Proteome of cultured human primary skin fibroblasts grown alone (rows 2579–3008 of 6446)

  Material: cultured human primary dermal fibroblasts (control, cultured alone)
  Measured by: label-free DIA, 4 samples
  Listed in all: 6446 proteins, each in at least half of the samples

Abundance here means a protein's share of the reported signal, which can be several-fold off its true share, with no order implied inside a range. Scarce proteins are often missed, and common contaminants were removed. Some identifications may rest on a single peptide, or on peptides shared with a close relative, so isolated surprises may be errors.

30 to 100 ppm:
  AAAS, Aladin
  AAMP, Angio-associated migratory cell protein
  AAR2, Protein AAR2 homolog
  ABCC4, ATP-binding cassette sub-family C member 4
  ABCF2, ATP-binding cassette sub-family F member 2
  ABHD14B, Putative protein-lysine deacylase ABHD14B
  ABI1, Abl interactor 1
  ACAD11, Acyl-CoA dehydrogenase family member 11
  ACAP2, Arf-GAP with coiled-coil, ANK repeat and PH domain-containing protein 2
  ACBD5, Acyl-CoA-binding domain-containing protein 5
  ACOT8, Acyl-coenzyme A thioesterase 8
  ACP5, Tartrate-resistant acid phosphatase type 5
  ACSL1, Long-chain-fatty-acid--CoA ligase 1
  ADA, Adenosine deaminase
  ADPRS, ADP-ribosylhydrolase ARH3
  AGL, Glycogen debranching enzyme
  AK2, Adenylate kinase 2, mitochondrial
  ALDH6A1, Methylmalonate-semialdehyde/malonate-semialdehyde dehydrogenase [acylating], mitochondrial
  ALG1, Chitobiosyldiphosphodolichol beta-mannosyltransferase
  ALG9, Alpha-1,2-mannosyltransferase ALG9
  APOL2, Apolipoprotein L2
  APOOL, MICOS complex subunit MIC27
  AQR, RNA helicase aquarius
  ARFGAP2, ADP-ribosylation factor GTPase-activating protein 2
  ARHGEF10, Rho guanine nucleotide exchange factor 10
  ARIH2, E3 ubiquitin-protein ligase ARIH2
  ARMCX1, Armadillo repeat-containing X-linked protein 1
  ASCL4, Achaete-scute homolog 4
  ASMTL, Probable bifunctional dTTP/UTP pyrophosphatase/methyltransferase protein
  ASPSCR1, Tether containing UBX domain for GLUT4
  AXL, Tyrosine-protein kinase receptor UFO
  B2M, Beta-2-microglobulin
  BBS1, BBSome complex member BBS1
  BCAT1, Branched-chain-amino-acid aminotransferase, cytosolic
  BCS1L, Mitochondrial chaperone BCS1
  BGN, Biglycan
  BIRC6, Dual E2 ubiquitin-conjugating enzyme/E3 ubiquitin-protein ligase BIRC6
  BMP1, Bone morphogenetic protein 1
  BTF3L4, Transcription factor BTF3 homolog 4
  BYSL, Bystin
  C1orf198, Uncharacterized protein C1orf198
  C1R, Complement C1r subcomponent
  C2CD5, C2 domain-containing protein 5
  CALCOCO2, Calcium-binding and coiled-coil domain-containing protein 2
  CASP7, Caspase-7
  CCAR1, Cell division cycle and apoptosis regulator protein 1
  CCDC93, Coiled-coil domain-containing protein 93
  CD248, Endosialin
  CD46, Membrane cofactor protein
  CDC27, Cell division cycle protein 27 homolog
  CDC42BPB, Serine/threonine-protein kinase MRCK beta
  CDK4, Cyclin-dependent kinase 4
  CEP170B, Centrosomal protein of 170 kDa protein B
  CHID1, Chitinase domain-containing protein 1
  CHLSN, Protein cholesin
  CHMP1B, Charged multivesicular body protein 1b
  CHMP2B, Charged multivesicular body protein 2b
  CLASP1, CLIP-associating protein 1
  CLASP2, CLIP-associating protein 2
  CLPTM1L, Lipid scramblase CLPTM1L
  CLPX, ATP-dependent clpX-like chaperone, mitochondrial
  CMAS, N-acylneuraminate cytidylyltransferase
  CNN1, Calponin-1
  CNRIP1, CB1 cannabinoid receptor-interacting protein 1
  COL7A1, Collagen alpha-1(VII) chain
  COPS4, COP9 signalosome complex subunit 4
  CORO2B, Coronin-2B
  COX20, Cytochrome c oxidase assembly protein COX20, mitochondrial
  CPSF1, Cleavage and polyadenylation specificity factor subunit 1
  CPSF3, Cleavage and polyadenylation specificity factor subunit 3
  CRYAB, Alpha-crystallin B chain
  CSNK2A1, Casein kinase II subunit alpha
  CSNK2B, Casein kinase II subunit beta
  CTNNA2, Catenin alpha-2
  DCXR, L-xylulose reductase
  DDB2, DNA damage-binding protein 2
  DENND2A, DENN domain-containing protein 2A
  DERA, Deoxyribose-phosphate aldolase
  DHX29, ATP-dependent RNA helicase DHX29
  DLG1, Disks large homolog 1
  DLGAP5, Disks large-associated protein 5
  DNAJC7, DnaJ homolog subfamily C member 7
  DOCK5, Dedicator of cytokinesis protein 5
  DSP, Desmoplakin
  ECI1, Enoyl-CoA delta isomerase 1, mitochondrial
  EEF1E1, Eukaryotic translation elongation factor 1 epsilon-1
  EHBP1, EH domain-binding protein 1
  EIF1, Eukaryotic translation initiation factor 1
  EIF2AK4, eIF-2-alpha kinase GCN2
  EIF2B1, Translation initiation factor eIF2B subunit alpha
  ELAC2, Zinc phosphodiesterase ELAC protein 2
  ELMO2, Engulfment and cell motility protein 2
  ELP1, Elongator complex protein 1
  EMC6, ER membrane protein complex subunit 6
  ENDOD1, Endonuclease domain-containing 1 protein
  ENPP2, Autotaxin
  EPS8L2, Epidermal growth factor receptor kinase substrate 8-like protein 2
  EXOC4, Exocyst complex component 4
  EXOSC8, Exosome complex component RRP43
  FAM98B, Protein FAM98B
  FAS, Tumor necrosis factor receptor superfamily member 6
  FBLIM1, Filamin-binding LIM protein 1
  FBLN2, Fibulin-2
  FBN2, Fibrillin-2
  FCF1, rRNA-processing protein FCF1 homolog
  FHIP2A, FHF complex subunit HOOK interacting protein 2A
  FIS1, Mitochondrial fission 1 protein
  FN3KRP, Ketosamine-3-kinase
  FZD2, Frizzled-2
  GALNT7, N-acetylgalactosaminyltransferase 7
  GAR1, H/ACA ribonucleoprotein complex subunit 1
  GCDH, Glutaryl-CoA dehydrogenase, mitochondrial
  GHDC, GH3 domain-containing protein
  GLO1, Lactoylglutathione lyase
  GLT8D1, Glycosyltransferase 8 domain-containing protein 1
  GLYR1, Cytokine-like nuclear factor N-PAC
  GNE, Bifunctional UDP-N-acetylglucosamine 2-epimerase/N-acetylmannosamine kinase
  GNL3L, Guanine nucleotide-binding protein-like 3-like protein
  GNPNAT1, Glucosamine 6-phosphate N-acetyltransferase
  GOLGA7, Golgin subfamily A member 7
  GOLT1B, Vesicle transport protein GOT1B
  GRAMD2B, GRAM domain-containing protein 2B
  GSDME, Gasdermin-E
  GSPT2, Eukaryotic peptide chain release factor GTP-binding subunit ERF3B
  GTF2F2, General transcription factor IIF subunit 2
  GTF3C4, General transcription factor 3C polypeptide 4
  GYS1, Glycogen [starch] synthase, muscle
  HBS1L, HBS1-like protein
  HDAC2, Histone deacetylase 2
  HEATR3, HEAT repeat-containing protein 3
  HERC2, E3 ubiquitin-protein ligase HERC2
  HGSNAT, Heparan-alpha-glucosaminide N-acetyltransferase
  HIBCH, 3-hydroxyisobutyryl-CoA hydrolase, mitochondrial
  HMG20A, High mobility group protein 20A
  HOOK3, Protein Hook homolog 3
  HS2ST1, Heparan sulfate 2-O-sulfotransferase 1
  HSD17B11, Estradiol 17-beta-dehydrogenase 11
  HSPA13, Heat shock 70 kDa protein 13
  ICMT, Protein-S-isoprenylcysteine O-methyltransferase
  IGFBP4, Insulin-like growth factor-binding protein 4
  IK, Protein Red
  INPP1, Inositol polyphosphate 1-phosphatase
  INPPL1, Phosphatidylinositol 3,4,5-trisphosphate 5-phosphatase 2
  IRF2BPL, Probable E3 ubiquitin-protein ligase IRF2BPL
  IRF9, Interferon regulatory factor 9
  IST1, IST1 homolog
  ITGA6, Integrin alpha-6
  JAGN1, Protein jagunal homolog 1
  JPT2, Jupiter microtubule associated homolog 2
  KDELR2, ER lumen protein-retaining receptor 2
  KEAP1, Kelch-like ECH-associated protein 1
  KIF2A, Kinesin-like protein KIF2A
  LAMTOR2, Ragulator complex protein LAMTOR2
  LAPTM4B, Lysosomal-associated transmembrane protein 4B
  LCLAT1, Lysocardiolipin acyltransferase 1
  LDHAL6B, L-lactate dehydrogenase A-like 6B
  LEMD3, Inner nuclear membrane protein Man1
  LGALS3BP, Galectin-3-binding protein
  LGMN, Legumain
  LIN7C, Protein lin-7 homolog C
  LMOD1, Leiomodin-1
  LOXL2, Lysyl oxidase homolog 2
  LRCH1, Leucine-rich repeat and calponin homology domain-containing protein 1
  LRRC57, Leucine-rich repeat-containing protein 57
  LSG1, Large subunit GTPase 1 homolog
  MAD2L1, Mitotic spindle assembly checkpoint protein MAD2A
  MAIP1, m-AAA protease-interacting protein 1, mitochondrial
  MAK16, Protein MAK16 homolog
  MALT1, Mucosa-associated lymphoid tissue lymphoma translocation protein 1
  MAN1B1, Endoplasmic reticulum mannosyl-oligosaccharide 1,2-alpha-mannosidase
  MAN2B1, Lysosomal alpha-mannosidase
  MAP1LC3A, Microtubule-associated protein 1 light chain 3 alpha
  MAP2K4, Dual specificity mitogen-activated protein kinase kinase 4
  MAPK14, Mitogen-activated protein kinase 14
  MARCHF5, E3 ubiquitin-protein ligase MARCHF5
  MB21D2, Nucleotidyltransferase MB21D2
  MCCC2, Methylcrotonoyl-CoA carboxylase beta chain, mitochondrial
  MED20, Mediator of RNA polymerase II transcription subunit 20
  MEMO1, Protein MEMO1
  MFF, Mitochondrial fission factor
  MFSD10, Major facilitator superfamily domain-containing protein 10
  MMP1, Interstitial collagenase
  MMP2, 72 kDa type IV collagenase
  MOCS2, Molybdopterin synthase catalytic subunit
  MPG, DNA-3-methyladenine glycosylase
  MRPL1, Large ribosomal subunit protein uL1m
  MRPL16, Large ribosomal subunit protein uL16m
  MRPL17, Large ribosomal subunit protein bL17m
  MRPL18, Large ribosomal subunit protein uL18m
  MRPL20, Large ribosomal subunit protein bL20m
  MRPL23, Large ribosomal subunit protein uL23m
  MRPL28, Large ribosomal subunit protein bL28m
  MRPL3, Large ribosomal subunit protein uL3m
  MRPL34, Large ribosomal subunit protein bL34m
  MRPL4, Large ribosomal subunit protein uL4m
  MRPL58, Large ribosomal subunit protein mL62
  MRPS14, Small ribosomal subunit protein uS14m
  MRPS18B, Small ribosomal subunit protein mS40
  MRPS22, Small ribosomal subunit protein mS22
  MRPS27, Small ribosomal subunit protein mS27
  MRPS33, Small ribosomal subunit protein mS33
  MRPS35, Small ribosomal subunit protein mS35
  MSH6, DNA mismatch repair protein Msh6
  MSMO1, Methylsterol monooxygenase 1
  MT-ND5, NADH-ubiquinone oxidoreductase chain 5
  MVD, Diphosphomevalonate decarboxylase
  MYO1A, Unconventional myosin-Ia
  MYO6, Unconventional myosin-VI
  MYO9B, Unconventional myosin-IXb
  NAA25, N-alpha-acetyltransferase 25, NatB auxiliary subunit
  NARS2, Asparaginyl-tRNA synthetase
  NASP, Nuclear autoantigenic sperm protein
  NBAS, NBAS subunit of NRZ tethering complex
  NCAPD3, Condensin-2 complex subunit D3
  NCAPG, Condensin complex subunit 3
  NDC1, Nucleoporin NDC1
  NDRG3, Protein NDRG3
  NDUFA6, NADH dehydrogenase [ubiquinone] 1 alpha subcomplex subunit 6
  NDUFA8, NADH dehydrogenase [ubiquinone] 1 alpha subcomplex subunit 8
  NDUFAF7, Protein arginine methyltransferase NDUFAF7, mitochondrial
  NDUFB5, NADH dehydrogenase [ubiquinone] 1 beta subcomplex subunit 5, mitochondrial
  NEXN, Nexilin
  NFS1, Cysteine desulfurase
  NHERF2, Na(+)/H(+) exchange regulatory cofactor NHE-RF2
  NIF3L1, NIF3-like protein 1
  NIP7, 60S ribosome subunit biogenesis protein NIP7 homolog
  NOB1, RNA-binding protein NOB1
  NOC3L, Nucleolar complex protein 3 homolog
  NOL10, Nucleolar protein 10
  NPM3, Nucleoplasmin-3
  NT5C, 5'(3')-deoxyribonucleotidase, cytosolic type
  NUDT1, Oxidized purine nucleoside triphosphate hydrolase
  NUDT16, U8 snoRNA-decapping enzyme
  NUDT2, Bis(5'-nucleosyl)-tetraphosphatase [asymmetrical]
  NUDT3, Diphosphoinositol polyphosphate phosphohydrolase 1
  NUFIP2, FMR1-interacting protein NUFIP2
  NUP155, Nuclear pore complex protein Nup155
  NUP160, Nuclear pore complex protein Nup160
  NUP37, Nucleoporin Nup37
  NUP88, Nuclear pore complex protein Nup88
  NUTF2, Nuclear transport factor 2
  OCIAD1, OCIA domain-containing protein 1
  OCIAD2, OCIA domain-containing protein 2
  OGA, Protein O-GlcNAcase
  OPTN, Optineurin
  OSBPL9, Oxysterol-binding protein-related protein 9
  OSTM1, Osteopetrosis-associated transmembrane protein 1
  OXA1L, Mitochondrial inner membrane protein OXA1L
  P3H2, Prolyl 3-hydroxylase 2
  PAM, Peptidyl-glycine alpha-amidating monooxygenase
  PARP14, Protein mono-ADP-ribosyltransferase PARP14
  PAX6, Paired box protein Pax-6
  PBDC1, Protein PBDC1
  PBRM1, Protein polybromo-1
  PBX1, Pre-B-cell leukemia transcription factor 1
  PCID2, PCI domain-containing protein 2
  PCM1, Pericentriolar material 1 protein
  PCMT1, Protein-L-isoaspartate(D-aspartate) O-methyltransferase
  PDCD4, Programmed cell death protein 4
  PDPR, Pyruvate dehydrogenase phosphatase regulatory subunit, mitochondrial
  PELO, Protein pelota homolog
  PES1, Pescadillo homolog
  PEX14, Peroxisomal membrane protein PEX14
  PHLDA1, Pleckstrin homology-like domain family A member 1
  PHLDB1, Pleckstrin homology-like domain family B member 1
  PIGS, GPI-anchor transamidase component PIGS
  PIGT, GPI-anchor transamidase component PIGT
  PIN1, Peptidyl-prolyl cis-trans isomerase NIMA-interacting 1
  PIP4K2C, Phosphatidylinositol 5-phosphate 4-kinase type-2 gamma
  PIP5K1A, Phosphatidylinositol 4-phosphate 5-kinase type-1 alpha
  PITPNA, Phosphatidylinositol transfer protein alpha isoform
  PKD2, Polycystin-2
  PKN2, Serine/threonine-protein kinase N2
  PLCG1, 1-phosphatidylinositol 4,5-bisphosphate phosphodiesterase gamma-1
  PLEKHB2, Pleckstrin homology domain-containing family B member 2
  POC1B, POC1 centriolar protein homolog B
  POLR2C, DNA-directed RNA polymerase II subunit RPB3
  POLR2E, DNA-directed RNA polymerases I, II, and III subunit RPABC1
  POMGNT1, Protein O-linked-mannose beta-1,2-N-acetylglucosaminyltransferase 1
  PPA2, Inorganic pyrophosphatase 2, mitochondrial
  PPAN, Suppressor of SWI4 1 homolog
  PPIAL4C, Peptidyl-prolyl cis-trans isomerase A-like 4C
  PPIL4, Peptidyl-prolyl cis-trans isomerase-like 4
  PPM1B, Protein phosphatase 1B
  PPP1R14B, Protein phosphatase 1 regulatory subunit 14B
  PPP2R5E, Serine/threonine-protein phosphatase 2A 56 kDa regulatory subunit epsilon isoform
  PPWD1, Peptidylprolyl isomerase domain and WD repeat-containing protein 1
  PRKACA, cAMP-dependent protein kinase catalytic subunit alpha
  PRNP, Major prion protein
  PRP4K, Serine/threonine-protein kinase PRP4 homolog
  PRXL2A, Peroxiredoxin-like 2A
  PSMG2, Proteasome assembly chaperone 2
  PTGES2, Prostaglandin E synthase 2
  PTP4A2, Protein tyrosine phosphatase type IVA 2
  PURB, Transcriptional regulator protein Pur-beta
  PXDN, Peroxidasin homolog
  PXN, Paxillin
  QNG1, Queuosine 5'-phosphate N-glycosylase/hydrolase
  QPCTL, Glutaminyl-peptide cyclotransferase-like protein
  QTRT2, Queuine tRNA-ribosyltransferase accessory subunit 2
  RAB11FIP5, Rab11 family-interacting protein 5
  RAB12, Ras-related protein Rab-12
  RAB22A, Ras-related protein Rab-22A
  RAB29, Ras-related protein Rab-7L1
  RABIF, Guanine nucleotide exchange factor MSS4
  RABL3, Rab-like protein 3
  RAE1, mRNA export factor RAE1
  RANBP3, Ran-binding protein 3
  RAVER1, Ribonucleoprotein PTB-binding 1
  RBM10, RNA-binding protein 10
  RBM17, Splicing factor 45
  RBM4, RNA-binding protein 4
  RBM42, RNA-binding protein 42
  RBX1, E3 ubiquitin-protein ligase RBX1
  RCN2, Reticulocalbin-2
  RCN3, Reticulocalbin-3
  RETSAT, All-trans-retinol 13,14-reductase
  RFC3, Replication factor C subunit 3
  RFLNB, Refilin-B
  RFT1, Man(5)GlcNAc(2)-PP-dolichol translocation protein RFT1
  RHBDD2, Rhomboid domain-containing protein 2
  RHOBTB3, Rho-related BTB domain-containing protein 3
  RICTOR, Rapamycin-insensitive companion of mTOR
  RIGI, Antiviral innate immune response receptor RIG-I
  RIPK1, Receptor-interacting serine/threonine-protein kinase 1
  RNMT, mRNA cap guanine-N(7) methyltransferase
  RPP30, Ribonuclease P protein subunit p30
  RPS19BP1, Active regulator of SIRT1
  RPS6KB1/RPS6KB2, Ribosomal protein S6 kinase beta-1
  S100A16, Protein S100-A16
  SARS2, Serine--tRNA ligase, mitochondrial
  SEC16A, Protein transport protein Sec16A
  SEC24B, Protein transport protein Sec24B
  SENP3, Sentrin-specific protease 3
  SERF2, Small EDRK-rich factor 2
  SETD3, Actin-histidine N-methyltransferase
  SETD7, Histone-lysine N-methyltransferase SETD7
  SFSWAP, Splicing factor, suppressor of white-apricot homolog
  SGCD, Delta-sarcoglycan
  SGPL1, Sphingosine-1-phosphate lyase 1
  SH3BP4, SH3 domain-binding protein 4
  SKIC3, Superkiller complex protein 3
  SLC25A32, Solute carrier family 25 member 32
  SLC30A7, Zinc transporter 7
  SLC44A2, Choline transporter-like protein 2
  SLC49A4, Solute carrier family 49 member 4
  SLC52A2, Solute carrier family 52, riboflavin transporter, member 2
  SLC6A6, Sodium- and chloride-dependent taurine transporter
  SLTM, SAFB-like transcription modulator
  SMARCA4, SWI/SNF-related matrix-associated actin-dependent regulator of chromatin subfamily A member 4
  SMCHD1, Structural maintenance of chromosomes flexible hinge domain-containing protein 1
  SMG8, Nonsense-mediated mRNA decay factor SMG8
  SMIM11, Small integral membrane protein 11
  SMNDC1, Survival of motor neuron-related-splicing factor 30
  SMPD4, Sphingomyelin phosphodiesterase 4
  SNX27, Sorting nexin-27
  SOD1, Superoxide dismutase [Cu-Zn]
  SPATA31D4, Spermatogenesis-associated protein 31D4
  SPRYD4, SPRY domain-containing protein 4
  SRPK1, SRSF protein kinase 1
  SRRM1, Serine/arginine repetitive matrix protein 1
  SSH3, Protein phosphatase Slingshot homolog 3
  STRN4, Striatin-4
  STX5, Syntaxin-5
  STX8, Syntaxin-8
  STXBP3, Syntaxin-binding protein 3
  SUMF1, Formylglycine-generating enzyme
  SUPT5H, Transcription elongation factor SPT5
  SUPT6H, Transcription elongation factor SPT6
  SV2A, Synaptic vesicle glycoprotein 2A
  TAOK1, Serine/threonine-protein kinase TAO1
  TAP2, Antigen peptide transporter 2
  TBC1D10B, TBC1 domain family member 10B
  TBCC, Tubulin-specific chaperone C
  TET2, Methylcytosine dioxygenase TET2
  TGFBI, Transforming growth factor-beta-induced protein ig-h3
  TMED1, Transmembrane emp24 domain-containing protein 1
  TMEM11, Transmembrane protein 11, mitochondrial
  TMEM120A, Transmembrane protein 120A
  TMEM192, Transmembrane protein 192
  TMEM35A, Novel acetylcholine receptor chaperone
  TMTC3, Protein O-mannosyl-transferase TMTC3
  TMX2, Thioredoxin-related transmembrane protein 2
  TNC, Tenascin
  TNPO2, Transportin-2
  TOR1AIP2, Torsin-1A-interacting protein 2
  TPRG1L, Tumor protein p63-regulated gene 1-like protein
  TRA2A, Transformer-2 protein homolog alpha
  TRAM2, Translocating chain-associated membrane protein 2
  TRAPPC2L, Trafficking protein particle complex subunit 2-like protein
  TRAPPC4, Trafficking protein particle complex subunit 4
  TRIM14, Tripartite motif-containing protein 14
  TRIP12, E3 ubiquitin-protein ligase TRIP12
  TSNAX, Translin-associated protein X
  TSPYL5, Testis-specific Y-encoded-like protein 5
  TUBA4A, Tubulin alpha-4A chain
  UBA5, Ubiquitin-like modifier-activating enzyme 5
  UBASH3B, Ubiquitin-associated and SH3 domain-containing protein B
  UBE2D1/UBE2D4, Ubiquitin-conjugating enzyme E2 D1
  UBE2H, Ubiquitin-conjugating enzyme E2 H
  UBE4B, Ubiquitin conjugation factor E4 B
  UBL5, Ubiquitin-like protein 5
  UBXN4, UBX domain-containing protein 4
  UGCG, Ceramide glucosyltransferase
  UMPS, Uridine 5'-monophosphate synthase
  UNC119B, Protein unc-119 homolog B
  UNC93B1, Protein unc-93 homolog B1
  USP4, Ubiquitin carboxyl-terminal hydrolase 4
  VAMP3, Vesicle-associated membrane protein 3
  VAV2, Guanine nucleotide exchange factor VAV2
  VMP1, Vacuole membrane protein 1
  VPS35L, VPS35 endosomal protein-sorting factor-like
  VPS53, Vacuolar protein sorting-associated protein 53 homolog
  VTI1B, Vesicle transport through interaction with t-SNAREs homolog 1B
  WASHC2C, WASH complex subunit 2C
  WDR11, WD repeat-containing protein 11
  WDR3, WD repeat-containing protein 3
  WDR44, WD repeat-containing protein 44
  WDR5, WD repeat-containing protein 5
  XPNPEP3, Xaa-Pro aminopeptidase 3
  XPO5, Exportin-5
  XPO7, Exportin-7
  XRCC1, DNA repair protein XRCC1
  YIF1A, Protein YIF1A
  YME1L1, ATP-dependent zinc metalloprotease YME1L1
  YTHDF3, YTH domain-containing family protein 3
  ZC3H15, Zinc finger CCCH domain-containing protein 15
  ZC3H7B, Zinc finger CCCH domain-containing protein 7B
  ZFP36L1, mRNA decay activator protein ZFP36L1
  ZNF706, Zinc finger protein 706